== Serum lipids of uninfected adult male C57BL/6 mice by negative-mode LC-MS ==

Serum was taken from uninfected adult male C57BL/6 mice, the control group of a study that used chronic Toxoplasma gondii infection as a model of cachexia. Cachexia is an inflammatory wasting of muscle and fat with wider metabolic disturbance. Lipids were separated by reversed-phase chromatography and detected in negative ion mode, which favours free fatty acids and acidic or anion-forming phospholipids.

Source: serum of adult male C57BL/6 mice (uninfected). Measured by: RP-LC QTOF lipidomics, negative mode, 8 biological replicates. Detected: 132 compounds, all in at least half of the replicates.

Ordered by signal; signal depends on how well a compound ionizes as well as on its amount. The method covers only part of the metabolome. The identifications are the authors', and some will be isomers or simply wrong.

1. FA 18:2
2. FA 18:1
3. DHA
4. Arachidonic acid
5. LPC 16:0
6. Palmitoleic acid
7. LPC 18:2
8. PI 18:0_20:4
9. LPC 18:0
10. PC 34:2
11. FA 18:3
12. PC 36:4
13. PC 36:2
14. FA 20:1
15. LPC 18:1
16. PC 38:6
17. PC 36:3
18. PC 34:1
19. Dihomo-gamma-linolenic acid
20. LPC 20:4
21. LPC 22:6
22. PC 38:4
23. EPA
24. LPE 20:4
25. FA 20:2
26. SM 42:2;O2
27. PC 36:1
28. PC 40:6
29. FA 20:0
30. PC 38:3
31. FA 14:0
32. LPE 22:6
33. LPC 20:3
34. LPE 18:2
35. Cer 42:2
36. SM 40:1;O2
37. SM 34:1;O2
38. FA 17:0
39. PC 38:5
40. Cer 42:1;O2
41. Cer 40:1;O2
42. PC 34:3
43. FA 19:0
44. PC 32:0
45. FA 17:1
46. LPC 16:1
47. PC 40:7
48. FA 22:1
49. LPE 16:0
50. FA 15:0
51. FA 20:3
52. GlcCer 40:1;O2
53. PC 36:5
54. LPC 20:0
55. SM 34:2;O2
56. SM 40:2;O2
57. GlcCer 42:2
58. PC 40:8
59. PC 37:2
60. PC 35:2
61. Cer 34:1;O2
62. PC 34:0
63. SM 41:1;O2
64. PE O-38:6
65. FA 24:0
66. Cer 41:1;O2
67. LPC 20:1
68. FA 14:1
69. FA 22:0
70. PE O-40:7
71. PC 40:5
72. PE P-38:4 or PE O-38:5
73. Nervonic acid
74. PE O-18:0/22:6
75. LPC 20:2
76. GlcCer 42:1;O2
77. PE 38:4
78. LPC 22:5
79. PC 32:1
80. PE O-18:0/20:4
81. Cer 40:2;O2
82. PC O-38:5
83. PC P-36:3 or PC O-36:4
84. FA 22:2
85. PE P-36:4 or PE O-36:5
86. PC 33:2
87. PC 37:4
88. SM 33:1;O2
89. PC P-34:0 or PC O-34:1
90. PC 32:2
91. GlcCer 14:1;O2/20:0;O
92. PE O-36:3
93. SM 38:1;O2
94. SM 32:1;O2
95. SM 36:1;O2
96. PE 38:6
97. PC 40:4
98. PC 35:1
99. PC 35:4
100. PC P-34:1 or PC O-34:2
101. FA 15:1
102. PC P-36:4 or PC O-36:5
103. PE 36:2
104. PC P-38:3 or PC O-38:4
105. LPC 14:0
106. Cer 42:0;O2
107. PC 33:1
108. PE 36:4
109. PE O-34:2
110. Cer 42:2;O2	seen in 4 of 8
111. PC P-34:2 or PC O-34:3
112. Cer 38:1
113. Cer 34:0;O2
114. Cer 43:1;O2
115. PE 34:2
116. Octanoic acid
117. PC O-32:1
118. PC P-40:3 or PC O-40:4
119. PC 34:4
120. PE O-36:2 or PE P-36:1
121. SM 40:3;O2
122. SM 36:2;O2
123. Cer 40:0;O2
124. SM 39:1;O2
125. PE 38:2
126. SM 34:0
127. PE 36:3
128. PC P-40:4 or PC O-40:5
129. PC O-34:2
130. GlcCer 38:1;O2
131. SM 36:3;O2
132. PC P-42:4 or PC O-42:5

Free fatty acids ionize readily in negative mode, so linoleic and oleic acid lead the ranking, followed well behind by DHA and arachidonic acid. Lysophosphatidylcholines such as LPC 16:0 and LPC 18:2, and the major plasma phosphatidylinositol PI 18:0_20:4, are also near the top. Ranks reflect ionization efficiency as much as amount, so they should not be read as relative abundance across lipid classes.